Title: PF3D7_0409200, DDB1- and CUL4-associated factor 13, Plasmodium falciparum

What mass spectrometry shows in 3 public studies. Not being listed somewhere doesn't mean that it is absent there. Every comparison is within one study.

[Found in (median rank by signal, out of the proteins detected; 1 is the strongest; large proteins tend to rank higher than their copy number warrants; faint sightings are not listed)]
cultured cells [#2000 of 3500 (1 study)]
asexual blood stage (Plasmodium falciparum with Homo sapiens) [#3300 of 5900 (1 study)]
gametocytes [#3000 of 4300 (1 study)]